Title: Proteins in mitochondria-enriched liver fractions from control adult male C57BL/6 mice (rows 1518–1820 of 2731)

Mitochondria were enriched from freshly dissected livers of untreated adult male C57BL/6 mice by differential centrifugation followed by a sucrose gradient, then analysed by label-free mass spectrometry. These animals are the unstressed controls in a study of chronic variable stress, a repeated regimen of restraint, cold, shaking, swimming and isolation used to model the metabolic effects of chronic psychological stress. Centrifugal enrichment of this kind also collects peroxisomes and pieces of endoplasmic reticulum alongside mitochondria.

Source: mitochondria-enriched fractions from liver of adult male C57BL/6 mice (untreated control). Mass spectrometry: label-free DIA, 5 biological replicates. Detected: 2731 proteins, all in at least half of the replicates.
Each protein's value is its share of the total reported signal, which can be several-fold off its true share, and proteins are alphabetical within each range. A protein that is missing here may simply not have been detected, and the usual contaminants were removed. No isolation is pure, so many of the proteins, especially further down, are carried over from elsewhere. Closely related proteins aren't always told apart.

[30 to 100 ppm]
- Aars1, Alanine--tRNA ligase, cytoplasmic — annotated in: cytoplasm and nucleus
- Abca6, ATP-binding cassette sub-family A member 6 — annotated in: Golgi
- Abcb10, ATP-binding cassette sub-family B member 10, mitochondrial — annotated in: mitochondrion
- Abcc2, ATP-binding cassette sub-family C member 2 — annotated in: apical cell membrane
- Abcg5, ATP-binding cassette sub-family G member 5 — annotated in: cell membrane and apical cell membrane
- Abhd11, sn-1-specific diacylglycerol lipase ABHD11 — annotated in: mitochondrion
- Acsl3, Fatty acid CoA ligase Acsl3 — annotated in: mitochondrion and peroxisome
- Actn4, Alpha-actinin-4 — annotated in: nucleus and cytoplasm
- Adck1, AarF domain-containing protein kinase 1 — annotated in: mitochondrion
- Agps, Alkyldihydroxyacetonephosphate synthase, peroxisomal — annotated in: peroxisome
- Agt, Angiotensinogen — annotated in: secreted
- Aldoa, Fructose-bisphosphate aldolase A — annotated in: cytoplasm and myofibril
- Alg11, GDP-Man:Man(3)GlcNAc(2)-PP-Dol alpha-1,2-mannosyltransferase — annotated in: endoplasmic reticulum
- Amy1, Alpha-amylase 1 — annotated in: secreted
- Ankfy1, Rabankyrin-5 — annotated in: cytoplasm and endosome membrane
- Ap2a2, AP-2 complex subunit alpha-2 — annotated in: cell membrane and membrane
- Arl1, ADP-ribosylation factor-like protein 1 — annotated in: Golgi and membrane
- Arpc1b, Actin-related protein 2/3 complex subunit 1B — annotated in: cytoplasm and cytoskeleton
- Atic, Bifunctional purine biosynthesis protein ATIC — annotated in: cytoplasm and cytosol
- Atp6v1a, V-type proton ATPase catalytic subunit A — annotated in: cytoplasm and cytosol
- Atp6v1e1, V-type proton ATPase subunit E 1 — annotated in: apical cell membrane and cytoplasmic vesicle
- C1rl, Complement C1r subcomponent-like protein — annotated in: secreted
- C8b, Complement component C8 beta chain — annotated in: secreted and target cell membrane
- Cacybp, Calcyclin-binding protein — annotated in: nucleus and cytoplasm
- Capzb, F-actin-capping protein subunit beta — annotated in: cytoplasm and cytoskeleton
- Ccs, Copper chaperone for superoxide dismutase — annotated in: cytoplasm
- Cd81, CD81 antigen — annotated in: cell membrane and basolateral cell membrane
- Cdh2, Cadherin-2 — annotated in: cell membrane and sarcolemma
- Cfi, Complement factor I — annotated in: secreted and extracellular space
- Chchd2, Coiled-coil-helix-coiled-coil-helix domain-containing protein 2 — annotated in: nucleus and mitochondrion
- Cope, Coatomer subunit epsilon — annotated in: cytoplasm and Golgi
- Copg2, Coatomer subunit gamma-2 — annotated in: cytoplasm and cytosol
- Coq3, Ubiquinone biosynthesis O-methyltransferase, mitochondrial — annotated in: mitochondrion
- Cox15, Heme A synthase COX15 — annotated in: mitochondrion
- Cstb, Cystatin-B — annotated in: cytoplasm
- Cyp3a16, Cytochrome P450 3A16 — annotated in: endoplasmic reticulum and microsome membrane
- Dap3, Small ribosomal subunit protein mS29 — annotated in: mitochondrion
- Dcxr, L-xylulose reductase — annotated in: membrane and apical cell membrane
- Ddx39b, Spliceosome RNA helicase Ddx39b — annotated in: nucleus and cytoplasm
- Dhrs3, Short-chain dehydrogenase/reductase 3 — annotated in: membrane
- Dio1, Type I iodothyronine deiodinase — annotated in: cell membrane and endoplasmic reticulum
- Dnajb12, DnaJ homolog subfamily B member 12 — annotated in: endoplasmic reticulum and nucleus
- Dnajc19, Mitochondrial import inner membrane translocase subunit TIM14 — annotated in: mitochondrion
- Dnajc25, DnaJ homolog subfamily C member 25 — annotated in: membrane
- Dolpp1, Dolichyldiphosphatase 1 — annotated in: endoplasmic reticulum
- Dpagt1, UDP-N-acetylglucosamine--dolichyl-phosphate N-acetylglucosaminephosphotransferase — annotated in: endoplasmic reticulum
- Dtx3l, E3 ubiquitin-protein ligase DTX3L — annotated in: cytoplasm and nucleus
- Eif3f, Eukaryotic translation initiation factor 3 subunit F — annotated in: cytoplasm
- Eif3h, Eukaryotic translation initiation factor 3 subunit H — annotated in: cytoplasm
- Eif3i, Eukaryotic translation initiation factor 3 subunit I — annotated in: cytoplasm
- Eif3k, Eukaryotic translation initiation factor 3 subunit K — annotated in: nucleus and cytoplasm
- Eif3m, Eukaryotic translation initiation factor 3 subunit M — annotated in: cytoplasm
- Eif4g2, Eukaryotic translation initiation factor 4 gamma 2
- Eppk1, Epiplakin — annotated in: cytoplasm and cytoskeleton
- Erlin1, Erlin-1 — annotated in: endoplasmic reticulum
- Etfrf1, Electron transfer flavoprotein regulatory factor 1 — annotated in: mitochondrion
- Fahd1, Oxaloacetate tautomerase FAHD1, mitochondrial — annotated in: mitochondrion and cytoplasm
- Fetub, Fetuin-B — annotated in: secreted
- Fgl1, Fibrinogen-like protein 1 — annotated in: secreted
- Fkbp4, Peptidyl-prolyl cis-trans isomerase FKBP4 — annotated in: cytoplasm and cytosol
- Flot1, Flotillin-1 — annotated in: cell membrane and endosome
- Flot2, Flotillin-2 — annotated in: cell membrane and membrane
- Fus, RNA-binding protein FUS — annotated in: nucleus
- Galk1, Galactokinase
- Gckr, Glucokinase regulatory protein — annotated in: cytoplasm and nucleus
- Gfm2, Ribosome-releasing factor 2, mitochondrial — annotated in: mitochondrion
- Gk, Glycerol kinase — annotated in: mitochondrion and nucleus
- Gla, Alpha-galactosidase A — annotated in: lysosome
- Gna11, Guanine nucleotide-binding protein subunit alpha-11 — annotated in: cell membrane and cytoplasm
- Gnao1, Guanine nucleotide-binding protein G(o) subunit alpha — annotated in: cell membrane and membrane
- Gnas, Guanine nucleotide-binding protein G(s) subunit alpha isoforms short — annotated in: cell membrane
- Gpx3, Glutathione peroxidase 3 — annotated in: secreted
- Grn, Progranulin — annotated in: secreted and lysosome
- Gss, Glutathione synthetase
- Gstt2, Glutathione S-transferase theta-2 — annotated in: cytoplasm and cytosol
- Gys1, Glycogen [starch] synthase, muscle
- Hdhd5, Haloacid dehalogenase-like hydrolase domain-containing 5
- Hebp1, Heme-binding protein 1 — annotated in: cytoplasm
- Helz2, 3'-5' exoribonuclease HELZ2 — annotated in: cytoplasm
- Hmgcs1, Hydroxymethylglutaryl-CoA synthase, cytoplasmic — annotated in: cytoplasm
- Hnrnpc, Heterogeneous nuclear ribonucleoproteins C1/C2 — annotated in: nucleus
- Hnrnpu, Heterogeneous nuclear ribonucleoprotein U — annotated in: nucleus and chromosome
- Hspa4, Heat shock 70 kDa protein 4 — annotated in: cytoplasm
- Isoc2b, Isochorismatase domain-containing protein 2B — annotated in: cytoplasm and nucleus
- Itih1, Inter-alpha-trypsin inhibitor heavy chain H1 — annotated in: secreted
- Itm2b, Integral membrane protein 2B — annotated in: Golgi and cell membrane
- Jagn1, Protein jagunal homolog 1 — annotated in: endoplasmic reticulum
- Kras, GTPase KRas — annotated in: cell membrane and endomembrane system
- Kyat1, Kynurenine--oxoglutarate transaminase 1 — annotated in: cytoplasm and cytosol
- Lamtor2, Ragulator complex protein LAMTOR2 — annotated in: late endosome membrane and lysosome
- Larp1, La-related protein 1 — annotated in: cytoplasm and cytoplasmic granule
- Lman2l, VIP36-like protein — annotated in: endoplasmic reticulum and Golgi
- Lsm12, Protein LSM12 — annotated in: cytoplasm
- Ltf, Lactotransferrin — annotated in: secreted and cytoplasmic granule
- Lyrm4, LYR motif-containing protein 4 — annotated in: mitochondrion and nucleus
- Mcat, Malonyl-CoA-acyl carrier protein transacylase, mitochondrial — annotated in: mitochondrion
- Mcfd2, Multiple coagulation factor deficiency protein 2 homolog — annotated in: endoplasmic reticulum and Golgi
- Metap2, Methionine aminopeptidase 2 — annotated in: cytoplasm
- Mfn2, Mitofusin-2 — annotated in: mitochondrion
- Mospd2, Motile sperm domain-containing protein 2 — annotated in: endoplasmic reticulum
- Mrpl16, Large ribosomal subunit protein uL16m — annotated in: mitochondrion
- Mrpl17, Large ribosomal subunit protein bL17m — annotated in: mitochondrion
- Mrpl24, Large ribosomal subunit protein uL24m — annotated in: mitochondrion
- Mrpl39, Large ribosomal subunit protein mL39 — annotated in: mitochondrion
- Mrpl4, Large ribosomal subunit protein uL4m — annotated in: mitochondrion
- Mrpl41, Large ribosomal subunit protein mL41 — annotated in: mitochondrion
- Mrpl44, Large ribosomal subunit protein mL44 — annotated in: mitochondrion
- Mrpl45, Large ribosomal subunit protein mL45 — annotated in: mitochondrion
- Mrpl58, Large ribosomal subunit protein mL62 — annotated in: mitochondrion
- Mrpl9, Large ribosomal subunit protein bL9m — annotated in: mitochondrion
- Mrps16, Small ribosomal subunit protein bS16m — annotated in: mitochondrion
- Mrps27, Small ribosomal subunit protein mS27 — annotated in: cytoplasm and mitochondrion
- Mrps28, Small ribosomal subunit protein bS1m — annotated in: mitochondrion
- Mrps30, Large ribosomal subunit protein mL65 — annotated in: mitochondrion
- Mrps33, Small ribosomal subunit protein mS33 — annotated in: mitochondrion
- Mrps9, Small ribosomal subunit protein uS9m — annotated in: mitochondrion
- Msn, Moesin — annotated in: cell membrane and cytoplasm
- Mtnd4, NADH-ubiquinone oxidoreductase chain 4 — annotated in: mitochondrion
- Mvp, Major vault protein — annotated in: cytoplasm and nucleus
- Myh3, Myosin-3 — annotated in: cytoplasm and myofibril
- Naa15, N-alpha-acetyltransferase 15, NatA auxiliary subunit — annotated in: cytoplasm and nucleus
- Naprt, Nicotinate phosphoribosyltransferase — annotated in: cytoplasm and cytosol
- Nars1, Asparagine--tRNA ligase, cytoplasmic — annotated in: cytoplasm
- Nars2, Asparaginyl-tRNA synthetase — annotated in: mitochondrion
- Ndufa3, NADH dehydrogenase [ubiquinone] 1 alpha subcomplex subunit 3 — annotated in: mitochondrion
- Nek7, Serine/threonine-protein kinase Nek7 — annotated in: nucleus and cytoplasm
- Neu1, Sialidase-1 — annotated in: lysosome and cell membrane
- Nfu1, NFU1 iron-sulfur cluster scaffold homolog, mitochondrial — annotated in: mitochondrion and cytoplasm
- Nmt1, Glycylpeptide N-tetradecanoyltransferase 1 — annotated in: cytoplasm and cytosol
- Nploc4, Nuclear protein localization protein 4 homolog — annotated in: cytoplasm and cytosol
- Npm1, Nucleophosmin — annotated in: nucleus and nucleolus
- Nudt16, U8 snoRNA-decapping enzyme — annotated in: nucleus and nucleolus
- Ola1, Obg-like ATPase 1 — annotated in: cytoplasm and nucleus
- Ormdl1, ORM1-like protein 1 — annotated in: endoplasmic reticulum
- Osbpl8, Oxysterol-binding protein-related protein 8 — annotated in: endoplasmic reticulum and nucleus
- Ostf1, Osteoclast-stimulating factor 1 — annotated in: cytoplasm
- P03987, Ig gamma-3 chain C region — annotated in: cell membrane and secreted
- P06330, Ig heavy chain V region AC38 205.12
- Paics, Bifunctional phosphoribosylaminoimidazole carboxylase/phosphoribosylaminoimidazole succinocarboxamide synthetase
- Parl, Presenilin-associated rhomboid-like protein, mitochondrial — annotated in: mitochondrion and nucleus
- Parp12, Protein mono-ADP-ribosyltransferase PARP12 — annotated in: nucleus and Golgi
- Pcbd2, Pterin-4-alpha-carbinolamine dehydratase 2
- Pdcd4, Programmed cell death protein 4 — annotated in: nucleus and cytoplasm
- Pdcd6ip, Programmed cell death 6-interacting protein — annotated in: cytoplasm and cytosol
- Pdk1, [Pyruvate dehydrogenase (acetyl-transferring)] kinase isozyme 1, mitochondrial — annotated in: mitochondrion
- Pdzk1, Na(+)/H(+) exchange regulatory cofactor NHE-RF3 — annotated in: membrane and cell membrane
- Pgap1, GPI inositol-deacylase — annotated in: endoplasmic reticulum
- Pi4k2a, Phosphatidylinositol 4-kinase type 2-alpha — annotated in: Golgi and membrane raft
- Pigk, GPI-anchor transamidase — annotated in: endoplasmic reticulum
- Pip4p1, Type 1 phosphatidylinositol 4,5-bisphosphate 4-phosphatase — annotated in: late endosome membrane and lysosome
- Pitrm1, Presequence protease, mitochondrial — annotated in: mitochondrion
- Plec, Plectin — annotated in: cytoplasm and cytoskeleton
- Pnpt1, Polyribonucleotide nucleotidyltransferase 1, mitochondrial — annotated in: cytoplasm and mitochondrion
- Poglut1, Protein O-glucosyltransferase 1 — annotated in: endoplasmic reticulum
- Ppp1cc, Serine/threonine-protein phosphatase PP1-gamma catalytic subunit — annotated in: cytoplasm and nucleus
- Ppp1r3b, Protein phosphatase 1 regulatory subunit 3B
- Ppp2ca, Serine/threonine-protein phosphatase 2A catalytic subunit alpha isoform — annotated in: cytoplasm and nucleus
- Ppp2r1a, Serine/threonine-protein phosphatase 2A 65 kDa regulatory subunit A alpha isoform — annotated in: cytoplasm and nucleus
- Ppt2, Lysosomal thioesterase PPT2 — annotated in: lysosome
- Proc, Vitamin K-dependent protein C — annotated in: secreted and Golgi
- Psmb3, Proteasome subunit beta type-3 — annotated in: cytoplasm and nucleus
- Psmc2, 26S proteasome regulatory subunit 7 — annotated in: cytoplasm
- Psmd1, 26S proteasome non-ATPase regulatory subunit 1
- Psmd11, 26S proteasome non-ATPase regulatory subunit 11
- Psmd14, 26S proteasome non-ATPase regulatory subunit 14
- Psmd3, 26S proteasome non-ATPase regulatory subunit 3
- Psmd8, 26S proteasome non-ATPase regulatory subunit 8
- Psme2, Proteasome activator complex subunit 2
- Ptgs1, Prostaglandin G/H synthase 1 — annotated in: microsome membrane and endoplasmic reticulum
- Ptpmt1, Phosphatidylglycerophosphatase and protein-tyrosine phosphatase 1 — annotated in: mitochondrion
- Ptpn1, Tyrosine-protein phosphatase non-receptor type 1 — annotated in: endoplasmic reticulum
- Ptpn6, Tyrosine-protein phosphatase non-receptor type 6 — annotated in: cytoplasm and nucleus
- Q8VE95, UPF0598 protein C8orf82 homolog
- Rab5b, Ras-related protein Rab-5B — annotated in: cell membrane and early endosome membrane
- Rabl3, Rab-like protein 3
- Rad23b, UV excision repair protein RAD23 homolog B — annotated in: nucleus and cytoplasm
- Rbpms, RNA-binding protein with multiple splicing — annotated in: nucleus and cytoplasm
- Reep5, Receptor expression-enhancing protein 5 — annotated in: endoplasmic reticulum and sarcoplasmic reticulum membrane
- Rnh1, Ribonuclease inhibitor — annotated in: cytoplasm and nucleus
- Rtn4, Reticulon-4 — annotated in: endoplasmic reticulum and cell membrane
- Rusf1, RUS family member 1 — annotated in: membrane
- Saa1, Serum amyloid A-1 protein — annotated in: secreted
- Sco1, Protein SCO1 homolog, mitochondrial — annotated in: mitochondrion
- Sdr42e1, Short-chain dehydrogenase/reductase family 42E member 1 — annotated in: membrane
- Selenot, Thioredoxin reductase-like selenoprotein T — annotated in: endoplasmic reticulum
- Septin7, Septin-7 — annotated in: cytoplasm and chromosome
- Serhl, Serine hydrolase-like protein — annotated in: cytoplasm and perinuclear region
- Serpinf1, Pigment epithelium-derived factor — annotated in: secreted and melanosome
- Set, Protein SET — annotated in: cytoplasm and cytosol
- Slc16a1, Monocarboxylate transporter 1 — annotated in: cell membrane and basolateral cell membrane
- Slc30a7, Zinc transporter 7 — annotated in: Golgi and cytoplasmic vesicle
- Slc35b1, Solute carrier family 35 member B1 — annotated in: endoplasmic reticulum
- Sphk2, Sphingosine kinase 2 — annotated in: lysosome and cytoplasm
- Sptan1, Spectrin alpha chain, non-erythrocytic 1 — annotated in: cytoplasm and cytoskeleton
- Stau1, Double-stranded RNA-binding protein Staufen homolog 1 — annotated in: cytoplasm and rough endoplasmic reticulum
- Stx7, Syntaxin-7 — annotated in: early endosome membrane
- Tap2, Antigen peptide transporter 2 — annotated in: endoplasmic reticulum
- Tardbp, TAR DNA-binding protein 43 — annotated in: nucleus and cytoplasm
- Tfam, Transcription factor A, mitochondrial — annotated in: mitochondrion and nucleus
- Timm17b, Mitochondrial import inner membrane translocase subunit Tim17-B — annotated in: mitochondrion
- Timm9, Mitochondrial import inner membrane translocase subunit Tim9 — annotated in: mitochondrion
- Tm9sf2, Transmembrane 9 superfamily member 2 — annotated in: endosome membrane and Golgi
- Tm9sf3, Transmembrane 9 superfamily member 3 — annotated in: membrane
- Tmem120a, Transmembrane protein 120A — annotated in: cell membrane and nucleus
- Tmod3, Tropomodulin-3 — annotated in: cytoplasm and cytoskeleton
- Tor1aip1, Torsin-1A-interacting protein 1 — annotated in: nucleus
- Tpmt, Thiopurine S-methyltransferase — annotated in: cytoplasm
- Tsfm, Elongation factor Ts, mitochondrial — annotated in: mitochondrion
- Tspo, Translocator protein — annotated in: mitochondrion and membrane
- Tubb4a, Tubulin beta-4A chain — annotated in: cytoplasm and cytoskeleton
- Tubb6, Tubulin beta-6 chain — annotated in: cytoplasm and cytoskeleton
- Txn2, Thioredoxin, mitochondrial — annotated in: mitochondrion
- Uba1, Ubiquitin-like modifier-activating enzyme 1 — annotated in: cytoplasm and mitochondrion
- Ufd1, Ubiquitin recognition factor in ER-associated degradation protein 1 — annotated in: nucleus and cytoplasm
- Vac14, Protein VAC14 homolog — annotated in: endosome membrane and microsome membrane
- Vars1, Valine--tRNA ligase
- Vma21, Vacuolar ATPase assembly integral membrane protein Vma21 — annotated in: endoplasmic reticulum and cytoplasmic vesicle
- Vnn1, Pantetheinase — annotated in: cell membrane
- Vwa5a, von Willebrand factor A domain-containing protein 5A
- Ythdf3, YTH domain-containing family protein 3 — annotated in: cytoplasm and cytosol

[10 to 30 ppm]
- Abcd2, ATP-binding cassette sub-family D member 2 — annotated in: peroxisome
- Acnat2, Acyl-coenzyme A amino acid N-acyltransferase 2 — annotated in: peroxisome
- Afg3l1, Mitochondrial inner membrane m-AAA protease component AFG3L1 — annotated in: mitochondrion
- Aifm2, Ferroptosis suppressor protein 1 — annotated in: lipid droplet and cell membrane
- Alcam, CD166 antigen — annotated in: cell membrane and cell projection
- Anpep, Aminopeptidase N — annotated in: cell membrane
- Ap3d1, AP-3 complex subunit delta-1 — annotated in: cytoplasm and Golgi
- Ap3m1, AP-3 complex subunit mu-1 — annotated in: Golgi and cytoplasmic vesicle membrane
- Apeh, Acylamino-acid-releasing enzyme — annotated in: cytoplasm
- Apoc3, Apolipoprotein C-III — annotated in: secreted
- Armc1, Armadillo repeat-containing protein 1 — annotated in: cytoplasm and mitochondrion
- Arsa, Arylsulfatase A — annotated in: endoplasmic reticulum and lysosome
- Asgr2, Asialoglycoprotein receptor 2 — annotated in: membrane
- Ca14, Carbonic anhydrase 14 — annotated in: membrane
- Ccdc124, Coiled-coil domain-containing protein 124 — annotated in: cytoplasm and cytoskeleton
- Cd1d1, Antigen-presenting glycoprotein CD1d1 — annotated in: cell membrane and endosome membrane
- Clpx, ATP-dependent clpX-like chaperone, mitochondrial — annotated in: mitochondrion
- Cpn2, Carboxypeptidase N subunit 2 — annotated in: secreted
- Crp, C-reactive protein — annotated in: secreted
- Ctnna1, Catenin alpha-1 — annotated in: cytoplasm and cytoskeleton
- Cyb5d2, Neuferricin — annotated in: secreted
- Cyp3a41a, Cytochrome P450 3A41 — annotated in: endoplasmic reticulum and microsome membrane
- Ddx5, Probable ATP-dependent RNA helicase DDX5 — annotated in: nucleus and nucleolus
- Dync1h1, Cytoplasmic dynein 1 heavy chain 1 — annotated in: cytoplasm and cytoskeleton
- Emc10, ER membrane protein complex subunit 10 — annotated in: secreted and endoplasmic reticulum
- Epm2a, Laforin — annotated in: cytoplasm and endoplasmic reticulum
- Eprs1, Bifunctional glutamate/proline--tRNA ligase — annotated in: cytoplasm and cytosol
- Esyt1, Extended synaptotagmin-1 — annotated in: endoplasmic reticulum and cell membrane
- Fcgrt, IgG receptor FcRn large subunit p51 — annotated in: cell membrane and endosome membrane
- Fggy, FGGY carbohydrate kinase domain-containing protein
- Fxn, Frataxin, mitochondrial — annotated in: mitochondrion and cytoplasm
- Fxr1, RNA-binding protein FXR1 — annotated in: cytoplasm and cytoplasmic ribonucleoprotein granule
- Gabarap, Gamma-aminobutyric acid receptor-associated protein — annotated in: cytoplasmic vesicle and autophagosome membrane
- Galns, N-acetylgalactosamine-6-sulfatase — annotated in: lysosome
- Gchfr, GTP cyclohydrolase 1 feedback regulatory protein — annotated in: nucleus and cytoplasm
- Gcsh, Glycine cleavage system H protein, mitochondrial — annotated in: mitochondrion
- Gfus, GDP-L-fucose synthase
- Gltpd2, Glycolipid transfer protein domain-containing protein 2
- Gnpat, Dihydroxyacetone phosphate acyltransferase — annotated in: peroxisome
- Gstm4, Glutathione S-transferase Mu 4 — annotated in: cytoplasm
- Gstm6, Glutathione S-transferase Mu 6 — annotated in: cytoplasm
- Hint3, Adenosine 5'-monophosphoramidase HINT3 — annotated in: cytoplasm and nucleus
- Jmjd8, JmjC domain-containing protein 8 — annotated in: endoplasmic reticulum and cytoplasm
- Lamtor3, Ragulator complex protein LAMTOR3 — annotated in: late endosome membrane
- Miga2, Mitoguardin 2 — annotated in: mitochondrion
- Mov10, Putative helicase MOV-10 — annotated in: cytoplasm and p-body
- Mrpl20, Large ribosomal subunit protein bL20m — annotated in: mitochondrion
- Mrps26, Small ribosomal subunit protein mS26 — annotated in: mitochondrion
- Myo1b, Unconventional myosin-Ib
- Nat8f7/Nat8f3, N-acetyltransferase family 8 member 7 — annotated in: membrane
- Nmi, N-myc-interactor — annotated in: cytoplasm and nucleus
- P01723, Ig lambda-1 chain V region
- Pdcd6, Programmed cell death protein 6 — annotated in: endoplasmic reticulum and cytoplasmic vesicle
- Pdk2, [Pyruvate dehydrogenase (acetyl-transferring)] kinase isozyme 2, mitochondrial — annotated in: mitochondrion
- Pdxk, Pyridoxal kinase — annotated in: cytoplasm and cytosol
- Pex10, Peroxisome biogenesis factor 10 — annotated in: peroxisome
- Pgghg, Protein-glucosylgalactosylhydroxylysine glucosidase
- Ppid, Peptidyl-prolyl cis-trans isomerase D — annotated in: cytoplasm and nucleus
- Psmc6, 26S proteasome regulatory subunit 10B — annotated in: cytoplasm and nucleus
- Rars1, Arginine--tRNA ligase, cytoplasmic — annotated in: cytoplasm and cytosol
- Rdh10, Retinol dehydrogenase 10 — annotated in: microsome membrane and endoplasmic reticulum
- Sar1a, Small COPII coat GTPase SAR1A — annotated in: endoplasmic reticulum and Golgi
- Scfd2, Sec1 family domain-containing protein 2
- Sec13, Protein SEC13 homolog — annotated in: cytoplasmic vesicle and copii-coated vesicle membrane
- Sephs1, Selenide, water dikinase 1 — annotated in: cell membrane and nucleus
- Serpinh1, Serpin H1 — annotated in: endoplasmic reticulum
- Sirt5, NAD-dependent protein deacylase sirtuin-5, mitochondrial — annotated in: mitochondrion and cytoplasm
- Slc39a7, Zinc transporter SLC39A7 — annotated in: endoplasmic reticulum and Golgi
- Slco1a4, Solute carrier organic anion transporter family member 1A4 — annotated in: cell membrane
- Smdt1, Essential MCU regulator, mitochondrial — annotated in: mitochondrion
- Sumf1, Formylglycine-generating enzyme — annotated in: endoplasmic reticulum
- Taco1, Translational activator of cytochrome c oxidase 1 — annotated in: mitochondrion
- Thnsl2, Threonine synthase-like 2
- Timm21, Mitochondrial import inner membrane translocase subunit Tim21 — annotated in: mitochondrion
- Timm22, Mitochondrial import inner membrane translocase subunit Tim22 — annotated in: mitochondrion
- Tmem106b, Transmembrane protein 106B — annotated in: late endosome membrane and lysosome
- Tmem126b, Complex I assembly factor TMEM126B, mitochondrial — annotated in: mitochondrion
- Tollip, Toll-interacting protein — annotated in: cytoplasm and endosome
- Ubac2, Ubiquitin-associated domain-containing protein 2 — annotated in: endoplasmic reticulum
- Urad, 2-oxo-4-hydroxy-4-carboxy-5-ureidoimidazoline decarboxylase — annotated in: peroxisome
- Urod, Uroporphyrinogen decarboxylase — annotated in: cytoplasm and cytosol
- Vcl, Vinculin — annotated in: cell membrane and cell junction
- Vti1b, Vesicle transport through interaction with t-SNAREs homolog 1B — annotated in: early endosome membrane and late endosome membrane